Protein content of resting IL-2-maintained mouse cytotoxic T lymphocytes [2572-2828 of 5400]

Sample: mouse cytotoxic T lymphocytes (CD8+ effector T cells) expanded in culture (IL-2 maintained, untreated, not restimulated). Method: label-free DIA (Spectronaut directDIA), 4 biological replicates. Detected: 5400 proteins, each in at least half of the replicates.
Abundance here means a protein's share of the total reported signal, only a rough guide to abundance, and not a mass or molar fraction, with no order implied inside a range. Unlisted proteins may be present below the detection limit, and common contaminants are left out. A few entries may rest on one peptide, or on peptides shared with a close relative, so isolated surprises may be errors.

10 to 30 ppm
Abcb7 (Iron-sulfur clusters transporter ABCB7, mitochondrial); Abcf3 (ATP-binding cassette sub-family F member 3); Abi3 (ABI gene family member 3); Acot13 (Acyl-coenzyme A thioesterase 13); Acy1 (Aminoacylase-1); Acyp1 (Acylphosphatase-1); Adpgk (ADP-dependent glucokinase); Afg3l1 (Mitochondrial inner membrane m-AAA protease component AFG3L1); Aim2 (Interferon-inducible protein AIM2); Alcam (CD166 antigen); Amdhd2 (N-acetylglucosamine-6-phosphate deacetylase); Anapc2 (Anaphase-promoting complex subunit 2); Anapc4 (Anaphase-promoting complex subunit 4); Ap2s1 (AP-2 complex subunit sigma); Arfgap1 (ADP-ribosylation factor GTPase-activating protein 1); Armc10 (Armadillo repeat-containing protein 10); Armc8 (Armadillo repeat-containing protein 8); Asf1a (Histone chaperone ASF1A); Atg3 (Ubiquitin-like-conjugating enzyme ATG3); Atg7 (Ubiquitin-like modifier-activating enzyme ATG7); Atp11b (Phospholipid-transporting ATPase IF).
Atp5mj (ATP synthase F(0) complex subunit j, mitochondrial); Atp5pf (ATP synthase peripheral stalk subunit F6, mitochondrial); Atp6v0d1 (V-type proton ATPase subunit d 1); Aup1 (Lipid droplet-regulating VLDL assembly factor AUP1); Bag1 (BAG family molecular chaperone regulator 1); Btaf1 (B-TFIID TATA-box-binding protein-associated factor 1); Cbx1 (Chromobox protein homolog 1); Ccdc9 (Coiled-coil domain-containing protein 9); Cdk17 (Cyclin-dependent kinase 17); Cdk9 (Cyclin-dependent kinase 9); Cds2 (Phosphatidate cytidylyltransferase 2); Cetn2 (Centrin-2); Chmp3 (Charged multivesicular body protein 3); Chmp7 (Charged multivesicular body protein 7); Ciao1 (Probable cytosolic iron-sulfur protein assembly protein CIAO1); Cisd2 (CDGSH iron-sulfur domain-containing protein 2); Cit (Citron Rho-interacting kinase); Cltb (Clathrin light chain B); Cnih4 (Protein cornichon homolog 4); Cnn3 (Calponin-3); Cnot10 (CCR4-NOT transcription complex subunit 10).
Cnot3 (CCR4-NOT transcription complex subunit 3); Cpsf4 (Cleavage and polyadenylation specificity factor subunit 4); Cr1l (Complement component receptor 1-like protein); Ctc1 (CST complex subunit CTC1); Ctnna1 (Catenin alpha-1); Cuta (Protein CutA); Cyp20a1 (Cytochrome P450 20A1); Dap3 (Small ribosomal subunit protein mS29); Dennd4a (DENN/MADD domain-containing 4A); Dhrs7 (Dehydrogenase/reductase SDR family member 7); Dhrs7b (Dehydrogenase/reductase SDR family member 7B); Dnaja3 (DnaJ homolog subfamily A member 3, mitochondrial); Dnajc10 (DnaJ homolog subfamily C member 10); Dnph1 (5-hydroxymethyl-dUMP N-hydrolase); Drap1 (Dr1-associated corepressor); Dtymk (Thymidylate kinase); Dus3l (tRNA-dihydrouridine(47) synthase [NAD(P)(+)]-like); E2f4 (Transcription factor E2F4); Echdc1 (Ethylmalonyl-CoA decarboxylase); Emc3 (ER membrane protein complex subunit 3); Emc7 (Endoplasmic reticulum membrane protein complex subunit 7).
Endod1 (Endonuclease domain-containing 1 protein); Eny2 (Transcription and mRNA export factor ENY2); Epb41 (Protein 4.1); Ermp1 (Endoplasmic reticulum metallopeptidase 1); Etfdh (Electron transfer flavoprotein-ubiquinone oxidoreductase, mitochondrial); Exoc2 (Exocyst complex component 2); Exosc1 (Exosome complex component CSL4); Exosc5 (Exosome complex component RRP46); Faah (Fatty-acid amide hydrolase 1); Fam136a (Protein FAM136A); Fam76b (Protein FAM76B); Fam98a (Protein FAM98A); Fcho1 (F-BAR domain only protein 1); Fnta (Protein farnesyltransferase/geranylgeranyltransferase type-1 subunit alpha); Focad (Focadhesin); Frmd8 (FERM domain-containing protein 8); Galnt7 (N-acetylgalactosaminyltransferase 7); Gba1 (Lysosomal acid glucosylceramidase); Gemin4 (Gem (Nuclear organelle) associated protein 4); Ggh (Gamma-glutamyl hydrolase); Ghitm (Growth hormone-inducible transmembrane protein).
Git1 (ARF GTPase-activating protein GIT1); Glmn (Glomulin); Gnpda2 (Glucosamine-6-phosphate deaminase 2); Gnpnat1 (Glucosamine 6-phosphate N-acetyltransferase); Golga5 (Golgin subfamily A member 5); Golph3 (Golgi phosphoprotein 3); Gphn (Gephyrin); Gpkow (G-patch domain and KOW motifs-containing protein); Gtf2e1 (General transcription factor IIE subunit 1); H3-5/H3-3a (Histone H3.3C); Hacd3 (Very-long-chain (3R)-3-hydroxyacyl-CoA dehydratase 3); Hmmr (Hyaluronan mediated motility receptor); Hnrnph3 (Heterogeneous nuclear ribonucleoprotein H3); Il2rb (Interleukin-2 receptor subunit beta); Ilkap (Integrin-linked kinase-associated serine/threonine phosphatase 2C); Ints5 (Integrator complex subunit 5); Itgb3 (Integrin beta-3); Itpr1 (Inositol 1,4,5-trisphosphate-gated calcium channel ITPR1); Ivns1abp (Influenza virus NS1A-binding protein homolog); Jup (Junction plakoglobin); Kdm3b (Lysine-specific demethylase 3B).
Kif21b (Kinesin-like protein KIF21B); Kif23 (Kinesin-like protein KIF23); Klhdc4 (Kelch domain-containing protein 4); Krtcap2 (Dolichyl-diphosphooligosaccharide--protein glycosyltransferase subunit KCP2); Lamtor1 (Ragulator complex protein LAMTOR1); Lamtor2 (Ragulator complex protein LAMTOR2); Lnpk (Endoplasmic reticulum junction formation protein lunapark); Lpp (Lipoma-preferred partner homolog); Lrch3 (DISP complex protein LRCH3); Ltv1 (Protein LTV1 homolog); Mettl26 (Methyltransferase-like 26); Mfap1a/Mfap1b (Microfibrillar-associated protein 1A); Mfsd10 (Major facilitator superfamily domain-containing protein 10); Mlkl (Mixed lineage kinase domain-like protein); Mrpl19 (Large ribosomal subunit protein bL19m); Mrpl46 (Large ribosomal subunit protein mL46); Mrpl50 (Large ribosomal subunit protein mL50); Mrps15 (Small ribosomal subunit protein uS15m); Mrps26 (Small ribosomal subunit protein mS26); Mrps5 (Small ribosomal subunit protein uS5m); Msmo1 (Methylsterol monooxygenase 1).
Mtor (Serine/threonine-protein kinase mTOR); Mycbp2 (E3 ubiquitin-protein ligase MYCBP2); Myo1e (Unconventional myosin-Ie); Naa35 (N-alpha-acetyltransferase 35, NatC auxiliary subunit); Napg (Gamma-soluble NSF attachment protein); Ncapd3 (Condensin-2 complex subunit D3); Ncbp2 (Nuclear cap-binding protein subunit 2); Ncbp3 (Nuclear cap-binding protein subunit 3); Nck1 (SH2/SH3 adapter protein Nck1); Ncoa5 (Nuclear receptor coactivator 5); Ndufa12 (NADH dehydrogenase [ubiquinone] 1 alpha subcomplex subunit 12); Necap2 (Adaptin ear-binding coat-associated protein 2); Nek7 (Serine/threonine-protein kinase Nek7); Nek9 (Serine/threonine-protein kinase Nek9); Nelfe (Negative elongation factor E); Nfil3 (Nuclear factor interleukin-3-regulated protein); Nipsnap1 (Protein NipSnap homolog 1); Nktr (NK-tumor recognition protein); Nmd3 (60S ribosomal export protein NMD3); Nob1 (RNA-binding protein NOB1); Nol7 (U3 small nucleolar RNA-associated protein NOL7).
Nsd3 (Histone-lysine N-methyltransferase NSD3); Nudt3 (Diphosphoinositol polyphosphate phosphohydrolase 1); Nxn (Nucleoredoxin); Opa1 (Dynamin-like GTPase OPA1, mitochondrial); Otulin (Ubiquitin thioesterase otulin); Papss1 (Bifunctional 3'-phosphoadenosine 5'-phosphosulfate synthase 1); Parp2 (Poly [ADP-ribose] polymerase 2); Paxbp1 (PAX3- and PAX7-binding protein 1); Pcca (Propionyl-CoA carboxylase alpha chain, mitochondrial); Pccb (Propionyl-CoA carboxylase beta chain, mitochondrial); Pcid2 (PCI domain-containing protein 2); Pdk1 ([Pyruvate dehydrogenase (acetyl-transferring)] kinase isozyme 1, mitochondrial); Pef1 (Peflin); Pepd (Xaa-Pro dipeptidase); Pex14 (Peroxisomal membrane protein PEX14); Pgk2 (Phosphoglycerate kinase 2); Pih1d1 (PIH1 domain-containing protein 1); Pik3r4 (Phosphoinositide 3-kinase regulatory subunit 4); Pip4k2b (Phosphatidylinositol 5-phosphate 4-kinase type-2 beta); Plcl2 (Inactive phospholipase C-like protein 2); Pole3 (DNA polymerase epsilon subunit 3).
Polr1c (DNA-directed RNA polymerases I and III subunit RPAC1); Polr2g (DNA-directed RNA polymerase II subunit RPB7); Ppil2 (RING-type E3 ubiquitin-protein ligase PPIL2); Ppm1a (Protein phosphatase 1A); Ppm1f (Protein phosphatase 1F); Ppp2ca (Serine/threonine-protein phosphatase 2A catalytic subunit alpha isoform); Ppp3cb (Serine/threonine-protein phosphatase 2B catalytic subunit beta isoform); Ppt1 (Palmitoyl-protein thioesterase 1); Prex1 (Phosphatidylinositol 3,4,5-trisphosphate-dependent Rac exchanger 1 protein); Prkag1 (5'-AMP-activated protein kinase subunit gamma-1); Prmt3 (Protein arginine N-methyltransferase 3); Psme4 (Proteasome activator complex subunit 4); Ptpn11 (Tyrosine-protein phosphatase non-receptor type 11); Pum2 (Pumilio homolog 2); Pxn (Paxillin); Q6PIU9 (Uncharacterized protein FLJ45252 homolog); Rab22a (Ras-related protein Rab-22A); Rab3gap1 (Rab3 GTPase-activating protein catalytic subunit); Rad23a (UV excision repair protein RAD23 homolog A); Rala (Ras-related protein Ral-A); Rasa1 (RAS p21 protein activator 1).
Rbl1 (Retinoblastoma-like protein 1); Rel (Proto-oncogene c-Rel); Rgs10 (Regulator of G-protein signaling 10); Rheb (GTP-binding protein Rheb); Rpap1 (RNA polymerase II-associated protein 1); Rps19bp1 (Active regulator of SIRT1); Scly (Selenocysteine lyase); Scyl1 (N-terminal kinase-like protein); Scyl2 (SCY1-like protein 2); Sdcbp (Syntenin-1); Sel1l (Protein sel-1 homolog 1); Selenof (Selenoprotein F); Senp3 (Sentrin-specific protease 3); Serf2 (Small EDRK-rich factor 2); Serpine2 (Glia-derived nexin); Sgpl1 (Sphingosine-1-phosphate lyase 1); Sh2d1a (SH2 domain-containing protein 1A); Sigmar1 (Sigma non-opioid intracellular receptor 1); Slamf7 (SLAM family member 7); Slc30a7 (Zinc transporter 7); Slc35b2 (Adenosine 3'-phospho 5'-phosphosulfate transporter 1).
Smad2 (Mothers against decapentaplegic homolog 2); Smg1 (Serine/threonine-protein kinase SMG1); Smg9 (Nonsense-mediated mRNA decay factor SMG9); Spout1 (28S rRNA (uridine-N(3))-methyltransferase); Sra1 (Steroid receptor RNA activator 1); Srek1 (Splicing regulatory glutamine/lysine-rich protein 1); Stat2 (Signal transducer and activator of transcription 2); Stat5a (Signal transducer and activator of transcription 5A); Stk38 (Serine/threonine-protein kinase 38); Stn1 (CST complex subunit STN1); Sugp1 (SURP and G-patch domain-containing protein 1); Surf6 (Surfeit locus protein 6); Syngr2 (Synaptogyrin-2); Tbk1 (Serine/threonine-protein kinase TBK1); Tecpr1 (Tectonin beta-propeller repeat-containing protein 1); Them6 (Protein THEM6); Thoc3 (THO complex subunit 3); Thyn1 (Thymocyte nuclear protein 1); Timm23 (Mitochondrial import inner membrane translocase subunit Tim23); Timm9 (Mitochondrial import inner membrane translocase subunit Tim9); Tle3 (Transducin-like enhancer protein 3).
Tmco1 (Calcium load-activated calcium channel); Tom1 (Target of Myb1 membrane trafficking protein); Tp53bp1 (TP53-binding protein 1); Trappc13 (Trafficking protein particle complex subunit 13); Trappc6b (Trafficking protein particle complex subunit 6B); Trmt6 (tRNA (adenine(58)-N(1))-methyltransferase non-catalytic subunit TRM6); Tsg101 (Tumor susceptibility gene 101 protein); Ttc27 (Tetratricopeptide repeat protein 27); Ttn (Titin); Tubgcp3 (Gamma-tubulin complex component 3); Txndc9 (Thioredoxin domain-containing protein 9); Ube2a (Ubiquitin-conjugating enzyme E2 A); Ubr2 (E3 ubiquitin-protein ligase UBR2); Uck2 (Uridine-cytidine kinase 2); Unc119b (Protein unc-119 homolog B); Usp9y (Ubiquitin carboxyl-terminal hydrolase 9Y); Utp3 (Something about silencing protein 10); Vps35l (VPS35 endosomal protein-sorting factor-like); Vti1a (Vesicle transport through interaction with t-SNAREs homolog 1A); Vti1b (Vesicle transport through interaction with t-SNAREs homolog 1B); Wdr48 (WD repeat-containing protein 48).
Wiz (Protein Wiz); Xdh (Xanthine dehydrogenase/oxidase); Xrcc1 (DNA repair protein XRCC1); Zc3h4 (Zinc finger CCCH domain-containing protein 4); Znf593 (Zinc finger protein 593).